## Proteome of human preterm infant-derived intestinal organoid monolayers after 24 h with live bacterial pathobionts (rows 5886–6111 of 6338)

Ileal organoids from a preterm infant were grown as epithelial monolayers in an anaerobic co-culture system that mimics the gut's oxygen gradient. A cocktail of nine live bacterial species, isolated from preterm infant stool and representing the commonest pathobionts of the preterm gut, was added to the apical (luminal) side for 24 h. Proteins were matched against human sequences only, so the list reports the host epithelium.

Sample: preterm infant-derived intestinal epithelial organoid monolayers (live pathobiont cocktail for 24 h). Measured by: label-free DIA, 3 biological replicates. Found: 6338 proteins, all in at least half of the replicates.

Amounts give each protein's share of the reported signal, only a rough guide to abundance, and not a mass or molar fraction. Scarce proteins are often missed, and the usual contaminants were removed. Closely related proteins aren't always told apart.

| rank | symbol | accession | share (ppm) | detected in |
| --- | --- | --- | --- | --- |
| 5886 | SLCO2B1 | O94956 | 1.7 | 3/3 |
| 5887 | EXOC3L4 | Q17RC7 | 1.7 | 3/3 |
| 5888 | RXRB | P28702 | 1.7 | 3/3 |
| 5889 | CLP1 | Q92989 | 1.7 | 3/3 |
| 5890 | FAM32A | Q9Y421 | 1.7 | 3/3 |
| 5891 | MTUS1 | Q9ULD2 | 1.7 | 3/3 |
| 5892 | PLEKHA2 | Q9HB19 | 1.7 | 3/3 |
| 5893 | CDC42SE1 | Q9NRR8 | 1.7 | 3/3 |
| 5894 | ATG14 | Q6ZNE5 | 1.7 | 3/3 |
| 5895 | SARAF | Q96BY9 | 1.7 | 3/3 |
| 5896 | TAB2 | Q9NYJ8 | 1.6 | 3/3 |
| 5897 | SMYD3 | Q9H7B4 | 1.6 | 3/3 |
| 5898 | PRR14 | Q9BWN1 | 1.6 | 3/3 |
| 5899 | RAB11FIP5 | Q9BXF6 | 1.6 | 3/3 |
| 5900 | GTF2E2 | P29084 | 1.6 | 3/3 |
| 5901 | NCOA2 | Q15596 | 1.6 | 3/3 |
| 5902 | USP25 | Q9UHP3 | 1.6 | 3/3 |
| 5903 | FIG4 | Q92562 | 1.6 | 3/3 |
| 5904 | NXN | Q6DKJ4 | 1.6 | 3/3 |
| 5905 | AMN | Q9BXJ7 | 1.6 | 3/3 |
| 5906 | SYTL2 | Q9HCH5 | 1.6 | 3/3 |
| 5907 | TRMT61B | Q9BVS5 | 1.6 | 3/3 |
| 5908 | C6orf89 | Q6UWU4 | 1.6 | 3/3 |
| 5909 | SLC4A10 | Q6U841 | 1.6 | 3/3 |
| 5910 | USP53 | Q70EK8 | 1.6 | 3/3 |
| 5911 | PANK3 | Q9H999 | 1.6 | 3/3 |
| 5912 | SH3RF2 | Q8TEC5 | 1.6 | 3/3 |
| 5913 | PIGL | Q9Y2B2 | 1.6 | 3/3 |
| 5914 | CASP9 | P55211 | 1.6 | 2/3 |
| 5915 | LZTR1 | Q8N653 | 1.6 | 3/3 |
| 5916 | ALG14 | Q96F25 | 1.6 | 3/3 |
| 5917 | FILIP1L | Q4L180 | 1.6 | 3/3 |
| 5918 | NOSIP | Q9Y314 | 1.6 | 3/3 |
| 5919 | DUS2 | Q9NX74 | 1.6 | 3/3 |
| 5920 | ADRA2A | P08913 | 1.6 | 2/3 |
| 5921 | MAP3K4 | Q9Y6R4 | 1.6 | 3/3 |
| 5922 | C1orf50 | Q9BV19 | 1.6 | 3/3 |
| 5923 | HAT1 | O14929 | 1.6 | 3/3 |
| 5924 | TMCO4 | Q5TGY1 | 1.6 | 3/3 |
| 5925 | TRAPPC2/TRAPPC2B | P0DI81 | 1.6 | 2/3 |
| 5926 | SEL1L3 | Q68CR1 | 1.6 | 2/3 |
| 5927 | CDC27 | P30260 | 1.6 | 3/3 |
| 5928 | BDP1 | A6H8Y1 | 1.6 | 3/3 |
| 5929 | NOL11 | Q9H8H0 | 1.6 | 3/3 |
| 5930 | BACH1 | O14867 | 1.6 | 3/3 |
| 5931 | USP6NL | Q92738 | 1.6 | 3/3 |
| 5932 | METTL1 | Q9UBP6 | 1.6 | 3/3 |
| 5933 | YIF1B | Q5BJH7 | 1.6 | 3/3 |
| 5934 | RALGPS2 | Q86X27 | 1.6 | 3/3 |
| 5935 | ALS2CL | Q60I27 | 1.6 | 3/3 |
| 5936 | PRODH | O43272 | 1.5 | 3/3 |
| 5937 | TRMU | O75648 | 1.5 | 3/3 |
| 5938 | DENND6A | Q8IWF6 | 1.5 | 3/3 |
| 5939 | USP48 | Q86UV5 | 1.5 | 3/3 |
| 5940 | GEMIN6 | Q8WXD5 | 1.5 | 3/3 |
| 5941 | GTF2H2/GTF2H2C | Q13888 | 1.5 | 3/3 |
| 5942 | ZFYVE27 | Q5T4F4 | 1.5 | 3/3 |
| 5943 | DHX57 | Q6P158 | 1.5 | 3/3 |
| 5944 | RUFY3 | Q7L099 | 1.5 | 3/3 |
| 5945 | LYRM4 | Q9HD34 | 1.5 | 3/3 |
| 5946 | SLC39A7 | Q92504 | 1.5 | 3/3 |
| 5947 | PLXNA1 | Q9UIW2 | 1.5 | 3/3 |
| 5948 | MUL1 | Q969V5 | 1.5 | 3/3 |
| 5949 | ZC3H11B/ZC3H11A | A0A1B0GTU1 | 1.5 | 3/3 |
| 5950 | HIP1 | O00291 | 1.5 | 3/3 |
| 5951 | PCOLCE | Q15113 | 1.5 | 3/3 |
| 5952 | RPUSD2 | Q8IZ73 | 1.5 | 3/3 |
| 5953 | GNB1L | Q9BYB4 | 1.5 | 3/3 |
| 5954 | TAOK2 | Q9UL54 | 1.5 | 3/3 |
| 5955 | RBM45 | Q8IUH3 | 1.5 | 3/3 |
| 5956 | NOS1AP | O75052 | 1.5 | 3/3 |
| 5957 | WDR70 | Q9NW82 | 1.5 | 3/3 |
| 5958 | SPEN | Q96T58 | 1.5 | 3/3 |
| 5959 | FGGY | Q96C11 | 1.5 | 3/3 |
| 5960 | RAI1 | Q7Z5J4 | 1.5 | 3/3 |
| 5961 | SH2B1 | Q9NRF2 | 1.5 | 3/3 |
| 5962 | COQ8B | Q96D53 | 1.5 | 3/3 |
| 5963 | ALOX15B | O15296 | 1.5 | 3/3 |
| 5964 | SULT1A2 | P50226 | 1.5 | 2/3 |
| 5965 | CFAP298 | P57076 | 1.5 | 3/3 |
| 5966 | UTP6 | Q9NYH9 | 1.4 | 3/3 |
| 5967 | ZDHHC12 | Q96GR4 | 1.4 | 2/3 |
| 5968 | APTX | Q7Z2E3 | 1.4 | 3/3 |
| 5969 | SPRY1 | O43609 | 1.4 | 3/3 |
| 5970 | USP38 | Q8NB14 | 1.4 | 3/3 |
| 5971 | TIMM17A | Q99595 | 1.4 | 3/3 |
| 5972 | ZNF574 | Q6ZN55 | 1.4 | 3/3 |
| 5973 | ERCC3 | P19447 | 1.4 | 2/3 |
| 5974 | TRMT6 | Q9UJA5 | 1.4 | 3/3 |
| 5975 | MLKL | Q8NB16 | 1.4 | 3/3 |
| 5976 | HMCES | Q96FZ2 | 1.4 | 3/3 |
| 5977 | ARHGAP6 | O43182 | 1.4 | 3/3 |
| 5978 | SPPL2B | Q8TCT7 | 1.4 | 3/3 |
| 5979 | POLD2 | P49005 | 1.4 | 3/3 |
| 5980 | RAI14 | Q9P0K7 | 1.4 | 3/3 |
| 5981 | SMARCD1 | Q96GM5 | 1.4 | 3/3 |
| 5982 | TENT4B | Q8NDF8 | 1.4 | 2/3 |
| 5983 | CCNYL1/CCNY | Q8N7R7 | 1.4 | 2/3 |
| 5984 | CDC16 | Q13042 | 1.4 | 3/3 |
| 5985 | PDCD7 | Q8N8D1 | 1.4 | 3/3 |
| 5986 | HELZ | P42694 | 1.4 | 3/3 |
| 5987 | CNTRL | Q7Z7A1 | 1.4 | 2/3 |
| 5988 | NUDT1 | P36639 | 1.4 | 3/3 |
| 5989 | METTL9 | Q9H1A3 | 1.4 | 3/3 |
| 5990 | PRR5 | P85299 | 1.4 | 3/3 |
| 5991 | CHPF2 | Q9P2E5 | 1.4 | 3/3 |
| 5992 | SLC38A1 | Q9H2H9 | 1.4 | 3/3 |
| 5993 | CDKN1A | P38936 | 1.4 | 3/3 |
| 5994 | AP4S1 | Q9Y587 | 1.4 | 3/3 |
| 5995 | SLC41A2 | Q96JW4 | 1.4 | 3/3 |
| 5996 | P3H1 | Q32P28 | 1.4 | 3/3 |
| 5997 | NAPEPLD | Q6IQ20 | 1.4 | 3/3 |
| 5998 | RASEF | Q8IZ41 | 1.4 | 3/3 |
| 5999 | MTG1 | Q9BT17 | 1.4 | 3/3 |
| 6000 | TENT2 | Q6PIY7 | 1.4 | 3/3 |
| 6001 | GPBP1L1 | Q9HC44 | 1.4 | 3/3 |
| 6002 | MORC2 | Q9Y6X9 | 1.3 | 3/3 |
| 6003 | CTU1 | Q7Z7A3 | 1.3 | 3/3 |
| 6004 | ZFYVE26 | Q68DK2 | 1.3 | 3/3 |
| 6005 | BPTF | Q12830 | 1.3 | 3/3 |
| 6006 | TUBGCP6 | Q96RT7 | 1.3 | 3/3 |
| 6007 | GATA4 | P43694 | 1.3 | 3/3 |
| 6008 | LRRC14 | Q15048 | 1.3 | 3/3 |
| 6009 | CSNK1G1 | Q9HCP0 | 1.3 | 3/3 |
| 6010 | MAP3K20 | Q9NYL2 | 1.3 | 3/3 |
| 6011 | RGP1 | Q92546 | 1.3 | 3/3 |
| 6012 | LRRC20 | Q8TCA0 | 1.3 | 3/3 |
| 6013 | RRM1 | P23921 | 1.3 | 3/3 |
| 6014 | TNRC6B | Q9UPQ9 | 1.3 | 3/3 |
| 6015 | BMS1 | Q14692 | 1.3 | 3/3 |
| 6016 | MTCL1 | Q9Y4B5 | 1.3 | 3/3 |
| 6017 | TBX3 | O15119 | 1.3 | 3/3 |
| 6018 | PPHLN1 | Q8NEY8 | 1.3 | 3/3 |
| 6019 | TXLNA | P40222 | 1.3 | 3/3 |
| 6020 | COX16 | Q9P0S2 | 1.3 | 3/3 |
| 6021 | CALCOCO1 | Q9P1Z2 | 1.3 | 3/3 |
| 6022 | DENND1B | Q6P3S1 | 1.3 | 3/3 |
| 6023 | OTUD6B | Q8N6M0 | 1.3 | 3/3 |
| 6024 | FHIP2B | Q86V87 | 1.3 | 3/3 |
| 6025 | DCAF13 | Q9NV06 | 1.3 | 3/3 |
| 6026 | DOP1A | Q5JWR5 | 1.3 | 3/3 |
| 6027 | ZNF830 | Q96NB3 | 1.3 | 3/3 |
| 6028 | UNK | Q9C0B0 | 1.3 | 3/3 |
| 6029 | POLR2M | P0CAP2 | 1.3 | 3/3 |
| 6030 | SHROOM2 | Q13796 | 1.3 | 3/3 |
| 6031 | CACTIN | Q8WUQ7 | 1.3 | 3/3 |
| 6032 | ZKSCAN1 | P17029 | 1.3 | 3/3 |
| 6033 | KDM5B | Q9UGL1 | 1.3 | 3/3 |
| 6034 | WDR41 | Q9HAD4 | 1.3 | 3/3 |
| 6035 | FNBP4 | Q8N3X1 | 1.2 | 3/3 |
| 6036 | ZYG11B | Q9C0D3 | 1.2 | 3/3 |
| 6037 | MAPKAPK5 | Q8IW41 | 1.2 | 3/3 |
| 6038 | ZNF768 | Q9H5H4 | 1.2 | 3/3 |
| 6039 | RGS3 | P49796 | 1.2 | 3/3 |
| 6040 | KPNA2 | P52292 | 1.2 | 3/3 |
| 6041 | PIP5K1B | O14986 | 1.2 | 3/3 |
| 6042 | RBMX2 | Q9Y388 | 1.2 | 3/3 |
| 6043 | WDR24 | Q96S15 | 1.2 | 3/3 |
| 6044 | TXNDC11 | Q6PKC3 | 1.2 | 3/3 |
| 6045 | ZNF414 | Q96IQ9 | 1.2 | 3/3 |
| 6046 | NSUN5 | Q96P11 | 1.2 | 3/3 |
| 6047 | LMF1 | Q96S06 | 1.2 | 3/3 |
| 6048 | PAXIP1 | Q6ZW49 | 1.2 | 3/3 |
| 6049 | USP34 | Q70CQ2 | 1.2 | 3/3 |
| 6050 | EVI2B | P34910 | 1.2 | 3/3 |
| 6051 | TTC17 | Q96AE7 | 1.2 | 3/3 |
| 6052 | GEMIN2 | O14893 | 1.2 | 3/3 |
| 6053 | RND3 | P61587 | 1.2 | 3/3 |
| 6054 | TOR1B | O14657 | 1.2 | 2/3 |
| 6055 | NOC4L | Q9BVI4 | 1.2 | 3/3 |
| 6056 | BAZ2B | Q9UIF8 | 1.2 | 3/3 |
| 6057 | PNO1 | Q9NRX1 | 1.2 | 3/3 |
| 6058 | TFDP1 | Q14186 | 1.2 | 3/3 |
| 6059 | N4BP3 | O15049 | 1.2 | 3/3 |
| 6060 | ARB2A | Q8WUF8 | 1.2 | 3/3 |
| 6061 | GMPR | P36959 | 1.2 | 3/3 |
| 6062 | GPALPP1 | Q8IXQ4 | 1.2 | 3/3 |
| 6063 | ISCA1 | Q9BUE6 | 1.1 | 3/3 |
| 6064 | DNAJC25 | Q9H1X3 | 1.1 | 3/3 |
| 6065 | DGCR8 | Q8WYQ5 | 1.1 | 2/3 |
| 6066 | SRD5A3 | Q9H8P0 | 1.1 | 3/3 |
| 6067 | GTF2A2 | P52657 | 1.1 | 3/3 |
| 6068 | POLR1G | O15446 | 1.1 | 3/3 |
| 6069 | CACNA1A | O00555 | 1.1 | 2/3 |
| 6070 | TYW1 | Q9NV66 | 1.1 | 3/3 |
| 6071 | LEPROT | O15243 | 1.1 | 3/3 |
| 6072 | ING1 | Q9UK53 | 1.1 | 3/3 |
| 6073 | TDRKH | Q9Y2W6 | 1.1 | 3/3 |
| 6074 | SMC6 | Q96SB8 | 1.1 | 3/3 |
| 6075 | FBXO45 | P0C2W1 | 1.1 | 3/3 |
| 6076 | CHD9/CHD8 | Q3L8U1 | 1.1 | 3/3 |
| 6077 | ETV3 | P41162 | 1.1 | 3/3 |
| 6078 | ZNF787 | Q6DD87 | 1.1 | 3/3 |
| 6079 | IKBKB | O14920 | 1.1 | 3/3 |
| 6080 | ENPP7 | Q6UWV6 | 1.1 | 3/3 |
| 6081 | KIN | O60870 | 1.1 | 3/3 |
| 6082 | AFF4 | Q9UHB7 | 1.1 | 3/3 |
| 6083 | PIP4K2A | P48426 | 1.1 | 3/3 |
| 6084 | ANAPC5 | Q9UJX4 | 1.1 | 3/3 |
| 6085 | ALDH1L2 | Q3SY69 | 1.1 | 2/3 |
| 6086 | DFFB | O76075 | 1.1 | 3/3 |
| 6087 | CCDC97 | Q96F63 | 1.1 | 3/3 |
| 6088 | SSH2 | Q76I76 | 1.1 | 3/3 |
| 6089 | TANK | Q92844 | 1.1 | 3/3 |
| 6090 | WDR83 | Q9BRX9 | 1.1 | 3/3 |
| 6091 | ZNF330 | Q9Y3S2 | 1.1 | 3/3 |
| 6092 | AFG1L | Q8WV93 | 1.1 | 3/3 |
| 6093 | TBCK | Q8TEA7 | 1.1 | 3/3 |
| 6094 | SLC35E2B | P0CK96 | 1.1 | 3/3 |
| 6095 | MED12 | Q93074 | 1.1 | 3/3 |
| 6096 | CCDC50 | Q8IVM0 | 1.1 | 3/3 |
| 6097 | TNIP1 | Q15025 | 1.1 | 3/3 |
| 6098 | KATNB1 | Q9BVA0 | 1 | 3/3 |
| 6099 | TCP11L1 | Q9NUJ3 | 1 | 3/3 |
| 6100 | TMEM134 | Q9H6X4 | 1 | 3/3 |
| 6101 | CYP2D6 | P10635 | 1 | 3/3 |
| 6102 | ZDHHC7 | Q9NXF8 | 1 | 3/3 |
| 6103 | MBTPS2 | O43462 | 1 | 3/3 |
| 6104 | CCNT2 | O60583 | 1 | 3/3 |
| 6105 | TOP3B | O95985 | 1 | 3/3 |
| 6106 | CIDEB | Q9UHD4 | 1 | 3/3 |
| 6107 | PAN2 | Q504Q3 | 0.99 | 3/3 |
| 6108 | TMEM139 | Q8IV31 | 0.99 | 3/3 |
| 6109 | PGGHG | Q32M88 | 0.99 | 3/3 |
| 6110 | VPS41 | P49754 | 0.99 | 3/3 |
| 6111 | RB1 | P06400 | 0.98 | 2/3 |